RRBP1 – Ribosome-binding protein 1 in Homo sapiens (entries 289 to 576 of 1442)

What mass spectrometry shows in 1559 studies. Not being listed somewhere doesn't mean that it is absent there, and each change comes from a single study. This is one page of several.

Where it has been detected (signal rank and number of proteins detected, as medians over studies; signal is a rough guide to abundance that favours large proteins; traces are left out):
* NUGC cells  #200 of 2200 (1 study)
* HFF cells infected with parasites (Toxoplasma gondii with Homo sapiens)  #280 of 4000 (1 study)
* aortic endothelial cells  #340 of 6100 (2 studies, 51 to 630)
* terminal ileum  #170 of 1500 (1 study)
* cultured cancer cells  #400 of 8300 (1 study)
* Mono-Mac-6 cells  #340 of 6000 (1 study)
* low-density neutrophils  #250 of 3200 (1 study)
* endometrial stromal cells  #160 of 1300 (1 study)
* iPSC-derived endothelial cells  #360 of 6700 (1 study)
* kidney tubulointerstitium  #360 of 6800 (1 study)
* A549 cells (Homo sapiens with Severe acute respiratory syndrome coronavirus 2)  #280 of 4100 (4 studies, 74 to 900)
* HFE cells  #180 of 1700 (1 study)
* RPE1 cells  #240 of 3000 (6 studies, 62 to 570)
* colon goblet cells  #370 of 6800 (1 study)
* LN-229 cells  #200 of 2000 (2 studies, 150 to 250)
* HUVEC-CS cells  #350 of 5900 (1 study)
* CHLA-266 cells  #240 of 2700 (1 study)
* iPSC-derived myoblasts  #340 of 5700 (1 study)
* AMO-1 cells  #290 of 3900 (2 studies, 150 to 420)
* gingival epithelial cells  #150 of 1100 (1 study)
* iPSC-derived astrocytes  #380 of 6800 (4 studies, 240 to 700)
* U251 cells  #340 of 5400 (3 studies, 180 to 1000)
* vertebra  #350 of 5700 (1 study)
* HFF-1 cells  #320 of 4700 (4 studies, 79 to 760)
* esophagus  #250 of 2800 (6 studies, 54 to 840)
* colon submucosa/wall  #260 of 3000 (1 study)
* astrocytes  #300 of 4000 (3 studies, 34 to 650)
* lung microvascular endothelial cells  #320 of 4600 (1 study)
* LM3 cells  #350 of 5300 (1 study)
* colorectal tumor  #310 of 4000 (5 studies, 160 to 430)
* myoblasts  #250 of 2700 (2 studies, 67 to 440)
* SCC13 cells  #320 of 4400 (1 study)
* JSQ-3 cells  #280 of 3300 (1 study)
* ARPE-19 cells  #400 of 6600 (2 studies, 51 to 750)
* HEK293T cells (Homo sapiens with Human immunodeficiency virus 1)  #140 of 800 (1 study)
* gingival fibroblasts (Homo sapiens with Human alphaherpesvirus 1)  #360 of 5200 (1 study)
* blood outgrowth endothelial cells  #460 of 8300 (1 study)
* WM-266-4 cells  #250 of 2500 (1 study)
* iPSC-derived cardiac cells  #420 of 6800 (1 study)
* RD cells (Homo sapiens with Enterovirus A71)  #270 of 2600 (1 study)
* VL-17A cells  #410 of 6100 (1 study)
* oral squamous cell carcinoma  #360 of 4600 (1 study)
* monocytes  #290 of 3000 (3 studies, 270 to 630)
* prostate tumor xenograft  #200 of 1500 (1 study)
* hCMEC/D3 cells  #400 of 5500 (2 studies, 380 to 420)
* lymph node perfusate  #210 of 1500 (1 study)
* granulosa cells  #340 of 4000 (4 studies, 77 to 560)
* gastric tumor tissue  #210 of 1500 (1 study)
* Ishikawa cells  #400 of 5400 (2 studies, 38 to 750)
* N/TERT keratinocytes  #370 of 4700 (1 study)
* RCC4 cells  #430 of 6300 (1 study)
* prostate  #270 of 2500 (4 studies, 210 to 730)
* 2102Ep cells  #310 of 3200 (1 study)
* placenta  #220 of 1600 (3 studies, 23 to 420)
* HUVEC  #430 of 6000 (7 studies, 66 to 690)
* A549 cells (Homo sapiens with Influenza B virus)  #410 of 5300 (1 study)
* CFPAC-1 cells  #260 of 2200 (2 studies, 200 to 320)
* Huh-7 Lunet cells  #290 of 2700 (1 study)
* MM6 cells  #430 of 5900 (1 study)
* AGS cells  #410 of 5300 (3 studies, 290 to 460)
* ChiPS4 cells  #350 of 3900 (1 study)
* EA.hy926 cells  #500 of 7900 (2 studies, 330 to 680)
* CD34+ hematopoietic stem/progenitor cells  #480 of 7000 (1 study)
* coronary artery endothelial cells  #360 of 3900 (4 studies, 69 to 660)
* HPDE cells  #290 of 2500 (1 study)
* tumor-associated macrophages  #390 of 4700 (2 studies, 180 to 600)
* NCI-H1975 cells  #430 of 5500 (2 studies, 260 to 590)
* induced pluripotent stem cells  #480 of 7000 (20 studies, middle half 340 to 780)
* mammary xenograft tumor (Homo sapiens with Mus musculus)  #520 of 8100 (1 study)
* H1944 cells  #300 of 2700 (1 study)
* glioblastoma cells  #410 of 5000 (6 studies, 40 to 1400)
* iPSC-derived macrophages  #390 of 4500 (4 studies, 170 to 540)
* colorectal cancer organoids  #400 of 4600 (4 studies, 33 to 520)
* H1975 cells  #330 of 3000 (1 study)
* U1 cells (Homo sapiens with Human immunodeficiency virus 1)  #480 of 6400 (1 study)
* HCT116 cells  #440 of 5100 (34 studies, middle half 280 to 740)
* PNT1A cells  #450 of 5300 (1 study)
* NCI-H838 cells  #350 of 3100 (1 study)
* UM-UC-3 cells  #400 of 4100 (2 studies, 110 to 690)
* iPS cells  #360 of 3400 (5 studies, 260 to 880)
* THP-1 cells (Homo sapiens with Mycobacterium marinum)  #350 of 3100 (1 study)
* BT40 cells  #430 of 4600 (1 study)
* RD cells  #550 of 7700 (2 studies, 260 to 850)
* intestinal organoid monolayers (Homo sapiens with microbial community)  #500 of 6300 (1 study)
* SQ20B cells  #360 of 3200 (1 study)
* THP-1 macrophages (Homo sapiens with Vaccinia virus)  #540 of 7200 (1 study)
* SUIT-2.028 cells  #260 of 1700 (1 study)
* Huh7 cells (Homo sapiens with Dengue virus)  #270 of 1800 (1 study)
* cytotrophoblast progenitor cells  #340 of 2900 (1 study)
* lung  #350 of 3100 (11 studies, middle half 220 to 660)
* umbilical vein endothelial cells  #410 of 4100 (6 studies, 130 to 1100)
* BPH1 cells  #260 of 1600 (1 study)
* glioma stem cells  #540 of 7000 (3 studies, 280 to 1500)
* thyroid gland  #410 of 4000 (3 studies, 120 to 430)
* liver endothelial cells  #600 of 8400 (1 study)
* endothelial colony forming cells  #600 of 8300 (1 study)
* KGN cells  #420 of 4100 (3 studies, 140 to 580)
* AML blasts  #500 of 5800 (2 studies, 240 to 770)
* OE33 cells  #450 of 4600 (2 studies, 350 to 540)
* dermis  #320 of 2300 (3 studies, 90 to 480)
* liver metastasis  #560 of 7000 (1 study)
* AsPC-1 cells  #430 of 4000 (3 studies, 100 to 470)
* OCI cells  #370 of 2900 (1 study)
* U2OS cells  #490 of 5200 (18 studies, middle half 210 to 960)
* SNU-387 cells  #540 of 6300 (2 studies, 540 to 550)
* U-937 cells  #480 of 4900 (7 studies, 49 to 860)
* RKO cells  #520 of 5600 (8 studies, middle half 240 to 770)
* pancreatic β-like cell spheroids  #340 of 2400 (1 study)
* colorectal adenoma  #500 of 5200 (2 studies, 350 to 650)
* lung endothelial cells  #640 of 8500 (1 study)
* head and neck squamous cell carcinoma tumor  #670 of 9200 (1 study)
* H9 embryonic stem cells  #470 of 4600 (1 study)
* PL-21 cells  #530 of 5700 (1 study)
* kidney endothelial cells  #650 of 8500 (1 study)
* hESC-derived organoids  #590 of 7200 (1 study)
* SIG-M5 cells  #540 of 5800 (1 study)
* RPTEC/TERT1 cells  #410 of 3300 (2 studies, 200 to 610)
* pelvis bone marrow  #520 of 5500 (1 study)
* kidney tubules  #500 of 5000 (1 study)
* bone marrow mesenchymal progenitor cells  #420 of 3500 (1 study)
* MNT-1 cells  #540 of 5800 (2 studies, 320 to 760)
* hepatic progenitor cells  #420 of 3400 (1 study)
* craniopharyngioma  #430 of 3600 (1 study)
* endometrial organoids  #230 of 1100 (1 study)
* H441 cells  #630 of 7600 (3 studies, 170 to 1000)
* Huh1 cells  #550 of 5900 (2 studies, 160 to 950)
* limbal epithelial stem cells  #470 of 4100 (1 study)
* IGROV1 cells  #520 of 5200 (1 study)
* MelJuSo cells  #520 of 5000 (2 studies, 410 to 620)
* adipose-derived stem cells  #400 of 3100 (1 study)
* cardiac endothelial cells  #670 of 8400 (1 study)
* iPSC-derived podocytes  #430 of 3400 (1 study)
* SW1463 cells  #680 of 8600 (1 study)
* lymph node  #330 of 2000 (1 study)
* pelvis  #540 of 5400 (1 study)
* trophoblast stem cells  #530 of 5200 (2 studies, 61 to 1000)
* blood platelets  #460 of 3700 (2 studies, 250 to 660)
* brain endothelial cells  #700 of 8500 (1 study)
* acute myeloid leukemia cells  #500 of 4300 (1 study)
* colon organoids  #440 of 3300 (3 studies, 130 to 500)
* Hs68 cells  #260 of 1200 (1 study)
* macrophages  #460 of 3600 (2 studies, 240 to 680)
* primary hepatocytes  #540 of 4900 (3 studies, 450 to 610)
* OCI-AML5 cells  #590 of 5900 (1 study)
* arterial media  #200 of 670 (1 study)
* KM12C cells  #640 of 6800 (1 study)
* nasal secretions  #290 of 1400 (1 study)
* Calu-3 cells  #670 of 7400 (2 studies, 140 to 1200)
* alveoli  #290 of 1400 (1 study)
* olfactory mucosa  #450 of 3300 (1 study)
* OV231 cells  #660 of 7200 (1 study)
* mature scar  #290 of 1400 (1 study)
* Burkitt lymphoma tumor  #550 of 4900 (1 study)
* CaOV3 cells  #560 of 5000 (1 study)
* A549-ACE2 cells  #600 of 5700 (3 studies, 15 to 860)
* SK-MEL-239 cells  #550 of 4700 (1 study)
* LX-2 cells  #690 of 7300 (2 studies, 480 to 900)
* epidermis  #380 of 2300 (3 studies, 260 to 1800)
* meningioma  #330 of 1600 (2 studies, 290 to 360)
* bronchoalveolar lavage fluid  #360 of 2000 (3 studies, 230 to 1800)
* MKN cells  #390 of 2200 (1 study)
* prostate cancer organoids  #700 of 7100 (1 study)
* SET-2 cells  #640 of 5900 (1 study)
* OECM-1 cells  #680 of 6700 (1 study)
* skull bone marrow  #550 of 4300 (1 study)
* keratinocytes  #520 of 4000 (5 studies, 400 to 1700)
* right atrium  #600 of 5200 (2 studies, 370 to 830)
* adipose tissue mast cells  #450 of 3000 (1 study)
* Expi293F cells  #490 of 3400 (1 study)
* peripheral blood leukocytes  #530 of 4100 (1 study)
* NB1 cells  #760 of 8300 (2 studies, 67 to 1500)
* cardiac fibroblasts  #470 of 3200 (2 studies, 99 to 850)
* SK-MEL-2 cells  #680 of 6600 (1 study)
* U-87 MG cells  #600 of 5200 (4 studies, 290 to 1100)
* LNCaP cells  #590 of 5000 (8 studies, middle half 200 to 1100)
* 293T cells  #620 of 5400 (2 studies, 220 to 1000)
* OCI-AML2 cells  #560 of 4400 (2 studies, 530 to 590)
* monocyte-derived macrophages  #530 of 3900 (10 studies, middle half 330 to 730)
* pancreatic stellate cells  #440 of 2600 (2 studies, 130 to 740)
* A375 cells  #650 of 5900 (14 studies, middle half 490 to 1100)
* bile duct  #450 of 2800 (2 studies, 400 to 490)
* NCI-H1650 cells  #490 of 3300 (1 study)
* NT2-D1 cells  #590 of 4800 (1 study)
* SD-1 cells  #650 of 5700 (1 study)
* Kasumi-1 cells  #550 of 4200 (3 studies, 500 to 1100)
* stem cell-derived cardiomyocyte aggregates  #540 of 4000 (1 study)
* A1847 cells  #570 of 4400 (1 study)
* LPS141 cells  #700 of 6600 (1 study)
* colon cancer cells  #680 of 6100 (1 study)
* OVSAHO cells  #620 of 5000 (1 study)
* A549-ACE2 cells (Homo sapiens with Severe acute respiratory syndrome coronavirus 2)  #660 of 5700 (3 studies, 35 to 860)
* tumor interstitial fluid  #330 of 1400 (2 studies, 280 to 370)
* Capan-2 cells  #430 of 2400 (3 studies, 270 to 770)
* microglia  #750 of 7200 (1 study)
* KURAMOCHI cells  #630 of 5100 (1 study)
* OVCAR-3 cells  #770 of 7300 (3 studies, 610 to 1200)
* dermal microvascular endothelial cells  #730 of 6700 (2 studies, 37 to 1400)
* Huh7 cells (Homo sapiens with Zika virus)  #380 of 1800 (1 study)
* peripheral blood leukemia cells  #680 of 5600 (3 studies, 640 to 790)
* AC16 cells  #720 of 6500 (2 studies, 600 to 840)
* patient-derived tumoroids  #730 of 6600 (1 study)
* MFM223 and MDA-MB-231 cells  #750 of 6900 (1 study)
* trophectoderm-like cells  #840 of 8600 (1 study)
* OMM2.5 cells  #520 of 3400 (1 study)
* pancreatic cancer cells  #720 of 6300 (3 studies, 540 to 1000)
* kidney organoids  #570 of 3800 (2 studies, 520 to 620)
* PANC-1 and stellate cell co-culture  #430 of 2200 (1 study)
* KM12SM cells  #750 of 6700 (1 study)
* skin mast cells  #500 of 2900 (1 study)
* BT-474 cells  #710 of 5800 (4 studies, 96 to 1400)
* glomerulus  #400 of 1800 (5 studies, 210 to 940)
* coronary artery  #280 of 880 (1 study)
* PC-3 cells  #720 of 5800 (10 studies, middle half 340 to 1400)
* Patu-T cells  #500 of 2800 (1 study)
* Flp-In T-REx 293 cells  #860 of 8300 (1 study)
* EOL-1 cells  #720 of 5900 (1 study)
* bone marrow leukemic blasts  #440 of 2200 (1 study)
* vertebra bone marrow  #700 of 5400 (1 study)
* sonicate fluid  #410 of 1900 (2 studies, 270 to 550)
* breast  #450 of 2300 (6 studies, 82 to 1100)
* activated CD4+ T cells  #560 of 3400 (1 study)
* maternal-fetal contact region  #330 of 1200 (1 study)
* PLB-985 cells  #740 of 5900 (1 study)
* low-grade serous ovarian cancer cells  #560 of 3400 (1 study)
* cortical organoids  #670 of 4900 (3 studies, 190 to 2800)
* peripheral blood AML blasts  #720 of 5500 (1 study)
* NB4 cells  #680 of 4900 (2 studies, 560 to 790)
* cartilage  #240 of 620 (1 study)
* skin  #570 of 3400 (11 studies, middle half 530 to 840)
* small intestine epithelium  #290 of 890 (1 study)
* amniotic fluid cells  #510 of 2700 (1 study)
* upper respiratory tract swabs (Homo sapiens with Severe acute respiratory syndrome coronavirus 2)  #340 of 1200 (1 study)
* articular cartilage  #610 of 3800 (2 studies, 160 to 1000)
* DAOY cells  #760 of 5900 (2 studies, 500 to 1000)
* HT-1080 cells  #700 of 5000 (5 studies, 68 to 1500)
* iPSC-derived skeletal muscle cells  #340 of 1200 (1 study)
* ES-2 cells  #690 of 4800 (1 study)
* HaCaT cells  #560 of 3200 (8 studies, middle half 390 to 790)
* SW480 cells  #800 of 6500 (9 studies, middle half 410 to 1200)
* urinary bladder  #680 of 4600 (1 study)
* EGI-1 cells  #760 of 5800 (1 study)
* peripheral blood mononuclear cells  #780 of 5900 (5 studies, 100 to 2100)
* melanoma  #860 of 7300 (3 studies, 67 to 1400)
* prefrontal cortex  #940 of 8500 (1 study)
* endometrium  #640 of 4000 (1 study)
* HPAC cells  #500 of 2400 (3 studies, 240 to 950)
* Caki-1 cells  #480 of 2200 (1 study)
* iPSC-derived cardiomyocytes  #690 of 4600 (8 studies, middle half 510 to 870)
* BLM cells  #900 of 7700 (1 study)
* lung alveoli  #420 of 1700 (1 study)
* JHOC-5 cells  #850 of 6900 (2 studies, 820 to 890)
* brainstem organoids  #570 of 3000 (1 study)
* PEO1 cells  #820 of 6300 (1 study)
* left atrium  #760 of 5300 (1 study)
* SW620 cells  #750 of 5000 (6 studies, 69 to 1800)
* IMR-90 cells  #910 of 7500 (1 study)
* Panc-1 cells  #770 of 5300 (9 studies, middle half 720 to 940)
* Huh7 cells (Homo sapiens with Poliovirus)  #450 of 1800 (1 study)
* A431 cells  #940 of 7900 (3 studies, 350 to 1100)
* Huh7 xenograft tumor (Homo sapiens with Mus musculus)  #700 of 4400 (1 study)
* KG-1 cells  #820 of 6000 (1 study)
* A431/CCKBR cells  #630 of 3500 (1 study)
* OVCAR-8 cells  #830 of 6000 (3 studies, 140 to 1400)
* iPSC-derived microglia  #740 of 4800 (4 studies, 160 to 960)
* SK-N-SH cells (Homo sapiens with Japanese encephalitis virus)  #610 of 3200 (1 study)
* ME-1 cells  #820 of 5800 (1 study)
* oocytes  #480 of 1900 (1 study)
* lung adenocarcinoma cells  #920 of 7100 (2 studies, 750 to 1100)
* infrarenal aorta  #530 of 2300 (1 study)
* A549-ACE2 cells (Homo sapiens with Severe acute respiratory syndrome-related coronavirus)  #820 of 5700 (1 study)
* tonsil  #660 of 3600 (2 studies, 610 to 700)
* SK-N-SH cells  #630 of 3300 (1 study)
* myotubes  #550 of 2500 (3 studies, 130 to 580)
* NT2 cells  #860 of 6100 (2 studies, 470 to 1200)
* intracellular in epithelial cells (Pseudomonas aeruginosa with Homo sapiens)  #710 of 4200 (1 study)
* glioblastoma tumor  #620 of 3100 (1 study)
* CHP-212 cells  #480 of 1900 (1 study)
* lung airway cells  #430 of 1500 (1 study)
* adrenal gland  #880 of 6300 (3 studies, 640 to 1400)
* kidney  #620 of 3200 (7 studies, 120 to 700)
* MUTZ-3 cells  #720 of 4200 (1 study)
* adrenal medulla  #550 of 2400 (1 study)
* interventricular septum  #830 of 5400 (1 study)
* pluripotent stem cells  #850 of 5600 (1 study)
* SK-HEP-1 cells  #680 of 3600 (1 study)
* melanoma tumor  #590 of 2700 (1 study)
* JeKo-1 cells  #840 of 5500 (1 study)
* gastric tumor stroma  #440 of 1500 (1 study)